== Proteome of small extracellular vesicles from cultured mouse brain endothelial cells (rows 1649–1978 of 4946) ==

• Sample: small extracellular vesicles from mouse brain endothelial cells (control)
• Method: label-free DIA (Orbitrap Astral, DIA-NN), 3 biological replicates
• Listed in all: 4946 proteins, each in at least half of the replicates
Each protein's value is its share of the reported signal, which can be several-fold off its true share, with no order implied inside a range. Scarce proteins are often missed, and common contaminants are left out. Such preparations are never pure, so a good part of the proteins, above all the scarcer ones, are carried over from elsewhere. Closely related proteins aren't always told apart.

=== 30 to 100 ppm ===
• Aarsd1
• Acadl
• Acsl4
• Actr1b
• Agl
• Ak1
• Akap11
• Akr1d1
• Aldh16a1
• Aldh9a1
• Alg5
• Ankrd13a
• Anp32a
• Anp32e
• Ap1m1
• Aqp1
• Araf
• Arhgap45
• Arhgef1
• Arsb
• Asap2
• Ascc3
• Ash2l
• Atox1
• Bag5
• Bcar1
• Bgn
• Bicd2
• Birc6
• Blmh
• Bnip1
• Bzw2
• C1s1
• Cacna2d1
• Calu
• Cbx3
• Ccnyl1
• Cd151
• Cert1
• Chmp1b2
• Chmp5
• Cnksr3
• Cntn1
• Cops2
• Cops3
• Cops4
• Cops5
• Crlf2
• Csnk2a1
• Ctbp1
• Cul1
• Cyb5b
• Cyfip2
• Dag1
• Dbi
• Dctn1
• Dcun1d5
• Ddx17
• Ddx21
• Dera
• Dhrs7
• Dhx29
• Dimt1
• Dpp3
• Ece1
• Ecpas
• Edil3
• Efemp2
• Efhd2
• Eif4b
• Elob
• Eml2
• Erap1
• Erp44
• Exoc7
• Exosc5
• Ext2
• F13a1
• F8a1
• Fam234b
• Fam91a1
• Fap
• Fat4
• Fdps
• Fibp
• Flot2
• Fubp3
• Fyco1
• Galnt2
• Gar1
• Gba1
• Gclc
• Gdi1
• Get3
• Gid4
• Git1
• Glg1
• Gmfb
• Gna12
• Gnb2
• Gnpda1
• Gns
• Golph3
• Got2
• Gpsm1
• Gpx3
• Gpx4
• Grb2
• Grn
• Gstt2
• Haus1
• Haus5
• Hectd4
• Herc1
• Hgs
• Hmgb2
• Hnrnpm
• Hnrnpul1
• Hnrnpul2
• Hpd
• Hsbp1
• Hspa2
• Hspb1
• Hspe1
• Ifi204
• Il24
• Ilf3
• Inf2
• Insr
• Ipo13
• Ipo5
• Islr
• Ist1
• Itch
• Itga1
• Jak1
• Jmjd6
• Kdm1a
• Keap1
• Kiaa0319l
• Kif2c
• Kit
• Klc1
• Klc2
• Kntc1
• Lamtor2
• Lamtor4
• Leo1
• Llgl1
• Lpp
• Lrrc1
• Lrrc32
• Lrrc57
• Lsm6
• Lta4h
• Ly75
• Lypla1
• Manba
• Map4k2
• Mapre1
• Med12
• Med23
• Memo1
• Mical1
• Mpst
• Mtmr10
• Mtx1
• Myh10
• Myl1
• Myo18a
• N4bp1
• Naga
• Nagk
• Nasp
• Ncbp1
• Ndc80
• Nectin2
• Neo1
• Nes
• Nono
• Notch2
• Nras
• Nudt5
• Nup155
• Nup62
• Ogt
• Osbpl10
• Osbpl1a
• P2rx7
• P4ha1
• Park7
• Pcdh7
• Pcyox1
• Pdcl3
• Pds5b
• Pdxdc1
• Pepd
• Phip
• Pi4k2a
• Picalm
• Plaa
• Plbd2
• Plcl2
• Plod3
• Pltp
• Plxdc2
• Polr1c
• Ppm1g
• Ppme1
• Ppp2r1b
• Ppp3r1
• Ppp4c
• Prkag2
• Prkar1a
• Prmt6
• Prps1
• Ptges2
• Ptpa
• Ptpn12
• Ptpra
• Qrich1
• Qsox1
• Rab5b
• Rab8a
• Ranbp10
• Rangap1
• Rap1a
• Rap1gds1
• Rbm12
• Rbm3
• Rbmxl1
• Rcor1
• Renbp
• Rhoc
• Rnf214
• Rnpep
• Rpl21
• Rpl32
• Rprd1b
• Rps19
• Rps6ka1
• Rps7
• Rrm2
• Rrp9
• Sap18
• Sec23a
• Sec23ip
• Sec24c
• Sephs1
• Septin10
• Sf3a3
• Sh3glb2
• Sipa1
• Slc19a1
• Slc39a4
• Slc9a1
• Smad1
• Smap2
• Smarca5
• Smarce1
• Smc1a
• Smu1
• Smurf1
• Snf8
• Snrpd3
• Snx3
• Snx30
• Sorbs2
• Srsf1
• Srsf2
• Srsf3
• Stk10
• Stt3a
• Sub1
• Sypl1
• Tax1bp3
• Tbc1d9b
• Tcea1
• Tep1
• Tg
• Tgfbr2
• Thada
• Thoc5
• Tmc8
• Tmed10
• Tmed9
• Tmem43
• Tmx3
• Tnfrsf10b
• Tns2
• Tollip
• Tomm34
• Top2a
• Top2b
• Tpd52l2
• Trappc5
• Trappc8
• Trim33
• Trim47
• Trip13
• Tspan14
• Ttc27
• Ttc39b
• Txnl1
• Txnrd1
• Ubxn1
• Ufsp2
• Ugdh
• Uhrf1
• Usp19
• Usp7
• Usp8
• Vac14
• Vamp5
• Vamp8
• Vapa
• Vasp
• Vps11
• Vps29
• Vrk1
• Vta1
• Washc5
• Wdr26
• Xab2
• Xrn1
• Ykt6
• Zmpste24
• Znf207
• Znfx1
• Zw10